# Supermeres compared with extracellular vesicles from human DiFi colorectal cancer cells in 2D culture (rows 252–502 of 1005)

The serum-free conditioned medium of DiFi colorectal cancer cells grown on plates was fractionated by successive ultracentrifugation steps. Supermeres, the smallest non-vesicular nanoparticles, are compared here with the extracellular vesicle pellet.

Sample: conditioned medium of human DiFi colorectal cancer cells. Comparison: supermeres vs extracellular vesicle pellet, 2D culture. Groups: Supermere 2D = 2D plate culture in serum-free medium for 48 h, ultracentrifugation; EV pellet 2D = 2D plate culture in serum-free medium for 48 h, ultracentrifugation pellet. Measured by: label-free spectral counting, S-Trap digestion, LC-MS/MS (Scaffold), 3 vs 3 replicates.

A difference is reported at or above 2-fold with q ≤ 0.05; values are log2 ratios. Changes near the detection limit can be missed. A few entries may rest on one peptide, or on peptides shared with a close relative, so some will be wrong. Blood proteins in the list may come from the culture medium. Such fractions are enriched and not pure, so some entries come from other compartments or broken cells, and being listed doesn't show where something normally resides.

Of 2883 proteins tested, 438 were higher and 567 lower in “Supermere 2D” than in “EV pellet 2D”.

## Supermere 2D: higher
  DSC2	+3.2, 3/3 agree
  PSME1	+3.2, 3/3 agree
  NSFL1C	+3.1, 3/3 agree
  CANT1	+3.1, 3/3 agree
  GGH	+3.1, 3/3 agree
  LMNA	+3.1, 3/3 agree
  SMOC1	+3.1, 3/3 agree
  GPI	+3.1, 3/3 agree
  CSTF3	+3.0, 3/3 agree
  RNASE1	+3.0, 3/3 agree
  CHID1	+3.0, 3/3 agree
  MGAT5	+3.0, 3/3 agree
  NUDT21	+3.0, 3/3 agree
  API5	+2.9, 3/3 agree
  PURB	+2.9, 3/3 agree
  USP39	+2.9, 3/3 agree
  SART3	+2.9, 3/3 agree
  KRT20	+2.9, 3/3 agree
  BCAM	+2.9, 3/3 agree
  ZFR	+2.9, 3/3 agree
  ST6GAL1	+2.9, 3/3 agree
  KRT18	+2.8, 3/3 agree
  HNRNPA2B1	+2.8, 3/3 agree
  P4HB	+2.8, 3/3 agree
  PGP	+2.8, 3/3 agree
  ADD1	+2.8, 3/3 agree
  SSBP1	+2.8, 3/3 agree
  DDAH1	+2.8, 3/3 agree
  RRM2	+2.8, 3/3 agree
  FDPS	+2.8, 3/3 agree
  PLS1	+2.7, 3/3 agree
  NME1	+2.7, 3/3 agree
  SGTA	+2.7, 3/3 agree
  TKT	+2.7, 3/3 agree
  AGO2	+2.7, 3/3 agree
  AAMP	+2.7, 3/3 agree
  SCFD1	+2.7, 3/3 agree
  SERPINB1	+2.7, 3/3 agree
  CMPK1	+2.7, 3/3 agree
  GALNT12	+2.7, 3/3 agree
  LDHB	+2.6, 3/3 agree
  WDR5	+2.6, 3/3 agree
  NPM1	+2.6, 3/3 agree
  CTSD	+2.6, 3/3 agree
  MDH2	+2.6, 3/3 agree
  PGAM1	+2.6, 3/3 agree
  KRT8	+2.6, 3/3 agree
  CPSF6	+2.6, 3/3 agree
  UROD	+2.6, 3/3 agree
  GALNT6	+2.6, 3/3 agree
  CDH17	+2.6, 3/3 agree
  HSPBP1	+2.5, 3/3 agree
  KLK10	+2.5, 3/3 agree
  TXNDC5	+2.5, 3/3 agree
  TPP1	+2.5, 3/3 agree
  ME1	+2.5, 3/3 agree
  SUGT1	+2.5, 3/3 agree
  HSP90B1	+2.5, 3/3 agree
  AK2	+2.5, 3/3 agree
  SOD3	+2.5, 3/3 agree
  PLS3	+2.5, 3/3 agree
  ACTN1	+2.5, 3/3 agree

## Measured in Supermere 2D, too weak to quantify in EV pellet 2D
  SEMA5A	3/3 replicates
  DNASE1	3/3 replicates
  ALCAM	3/3 replicates
  UGGT1	3/3 replicates
  GCNT1	3/3 replicates
  DDC	3/3 replicates
  LTBP4	3/3 replicates
  NPC2	3/3 replicates
  NRCAM	3/3 replicates
  IGFBP4	3/3 replicates
  GALM	3/3 replicates
  NAXE	3/3 replicates
  NOLC1	3/3 replicates
  SIL1	3/3 replicates
  SERPINB6	3/3 replicates
  COL17A1	3/3 replicates
  PNPO	3/3 replicates
  AP1M1	3/3 replicates
  TBC1D4	3/3 replicates
  TFG	3/3 replicates
  ISOC1	3/3 replicates
  TIMP1	3/3 replicates
  FAH	3/3 replicates
  CPOX	3/3 replicates
  SEPHS1	3/3 replicates
  GBE1	3/3 replicates
  PUF60	3/3 replicates
  GALNT10	3/3 replicates
  PFDN2	3/3 replicates
  IAH1	3/3 replicates
  DTD1	3/3 replicates
  NT5DC1	3/3 replicates
  PITPNB	3/3 replicates
  KYAT3	3/3 replicates
  CALU	3/3 replicates
  SWAP70	3/3 replicates
  SOD2	3/3 replicates
  IFI30	3/3 replicates
  SMPDL3A	3/3 replicates
  UBE2I	3/3 replicates
  DNASE2	3/3 replicates
  ASAH1	3/3 replicates
  GLO1	3/3 replicates
  HEBP2	3/3 replicates
  IRGQ	3/3 replicates
  PAIP1	3/3 replicates
  CGN	3/3 replicates
  MANBA	3/3 replicates
  RCN1	3/3 replicates
  POFUT1	3/3 replicates
  H6PD	3/3 replicates
  GNPTG	3/3 replicates
  RNASE6	3/3 replicates
  B3GNT2	3/3 replicates
  SEMA3B	3/3 replicates
  CAPG	3/3 replicates
  MAPRE1	3/3 replicates
  ARHGEF7	3/3 replicates
  BPNT1	3/3 replicates
  CAB39L	3/3 replicates
  GALNT7	3/3 replicates
  DCTPP1	3/3 replicates
  NUCB2	3/3 replicates

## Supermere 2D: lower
  PRMT5	-3.4, 3/3 agree
  PSMA6	-3.4, 3/3 agree
  SEH1L	-3.4, 3/3 agree
  AKR7A2	-3.4, 3/3 agree
  TRIM28	-3.3, 3/3 agree
  SARS1	-3.3, 3/3 agree
  RPS18	-3.3, 3/3 agree
  CNP	-3.3, 3/3 agree
  COPS2	-3.3, 3/3 agree
  EPB41L2	-3.3, 3/3 agree
  LRBA	-3.3, 3/3 agree
  XPO5	-3.3, 3/3 agree
  INF2	-3.3, 3/3 agree
  GRWD1	-3.3, 3/3 agree
  ARHGEF1	-3.3, 3/3 agree
  LGALS3BP	-3.3, 3/3 agree
  THOC5	-3.3, 3/3 agree
  PSMD8	-3.2, 3/3 agree
  ANXA4	-3.2, 3/3 agree
  MYO6	-3.2, 3/3 agree
  PSMD7	-3.2, 3/3 agree
  POTEE	-3.2, 3/3 agree
  ATP5F1B	-3.2, 3/3 agree
  FARSB	-3.2, 3/3 agree
  PSMA5	-3.1, 3/3 agree
  DNM2	-3.1, 3/3 agree
  EMG1	-3.1, 3/3 agree
  RTN4	-3.1, 3/3 agree
  PSMC6	-3.1, 3/3 agree
  CSNK1A1	-3.0, 3/3 agree
  MTA2	-3.0, 3/3 agree
  CEMIP	-3.0, 3/3 agree
  PM20D2	-3.0, 3/3 agree
  RPS9	-3.0, 3/3 agree
  EGFR	-3.0, 3/3 agree
  CHMP4B	-3.0, 3/3 agree
  BABAM2	-2.9, 3/3 agree
  RPS24	-2.9, 3/3 agree
  PSMA3	-2.9, 3/3 agree
  SRM	-2.9, 3/3 agree
  ABCE1	-2.9, 3/3 agree
  PSMA2	-2.9, 3/3 agree
  CDCP1	-2.9, 3/3 agree
  XPOT	-2.9, 3/3 agree
  NAA15	-2.8, 3/3 agree
  PRPF8	-2.8, 3/3 agree
  HUWE1	-2.8, 3/3 agree
  ACLY	-2.8, 3/3 agree
  PSMA4	-2.8, 3/3 agree
  HNRNPUL1	-2.8, 3/3 agree
  THOC2	-2.8, 3/3 agree
  INTS3	-2.7, 3/3 agree
  COPS4	-2.7, 3/3 agree
  PPP2CA	-2.7, 3/3 agree
  MCM4	-2.7, 3/3 agree
  RPS6	-2.7, 3/3 agree
  TRMT1	-2.7, 3/3 agree
  EPCAM	-2.6, 3/3 agree
  ACTB	-2.6, 3/3 agree
  ALDH1B1	-2.6, 3/3 agree
  RPL5	-2.6, 3/3 agree
  PSMB3	-2.6, 3/3 agree
  PSMD1	-2.6, 3/3 agree

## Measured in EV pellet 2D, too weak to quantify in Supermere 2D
  XPO4	3/3 replicates
  MSH2	3/3 replicates
  RAP2B	3/3 replicates
  MYO1C	3/3 replicates
  VAV3	3/3 replicates
  NBEAL2	3/3 replicates
  ANXA11	3/3 replicates
  SERINC5	3/3 replicates
  TM9SF2	3/3 replicates
  RNF213	3/3 replicates
  EPB41L1	3/3 replicates
  MVB12B	3/3 replicates
  RAP1B	3/3 replicates
  VPS37B	3/3 replicates
  VPS28	3/3 replicates
  MACC1	3/3 replicates
  GNB1	3/3 replicates
  SLC2A1	3/3 replicates
  SDCBP2	3/3 replicates
  SLC44A2	3/3 replicates
  SMC4	3/3 replicates
  RPS8	3/3 replicates
  NAT10	3/3 replicates
  RPL9	3/3 replicates
  DERA	3/3 replicates
  AQR	3/3 replicates
  TTYH3	3/3 replicates
  LYN	3/3 replicates
  ARF4	3/3 replicates
  CLDN3	3/3 replicates
  ACTR1B	3/3 replicates
  SNRNP40	3/3 replicates
  RAB35	3/3 replicates
  CDK1	3/3 replicates
  ATP1B1	3/3 replicates
  SLC29A1	3/3 replicates
  FBL	3/3 replicates
  PSMB7	3/3 replicates
  SYK	3/3 replicates
  RAP1A	3/3 replicates
  TSPAN14	3/3 replicates
  CLDN1	3/3 replicates
  RAP2C	3/3 replicates
  SHC1	3/3 replicates
  GNAI3	3/3 replicates
  RPL18A	3/3 replicates
  DYNC1I2	3/3 replicates
  NUP85	3/3 replicates
  RPL15	3/3 replicates
  HTT	3/3 replicates
  CLDN7	3/3 replicates
  AKR7A3	3/3 replicates
  EHD4	3/3 replicates
  PFKP	3/3 replicates
  PYCR3	3/3 replicates
  MINK1	3/3 replicates
  PSMB5	3/3 replicates
  PTPRA	3/3 replicates
  PSMB4	3/3 replicates
  UBA6	3/3 replicates
  ITGA3	3/3 replicates
  PFKM	3/3 replicates
  CD151	3/3 replicates